== Glycine max Proliferating cell nuclear antigen (LOC548079) ==

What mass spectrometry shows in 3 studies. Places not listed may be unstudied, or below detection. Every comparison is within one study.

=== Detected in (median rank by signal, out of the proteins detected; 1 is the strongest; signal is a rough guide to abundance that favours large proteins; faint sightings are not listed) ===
- radicle [no. 490 of 3100 (1 study)]
- root [no. 1000 of 5500 (1 study)]
- leaf [no. 1900 of 7200 (1 study)]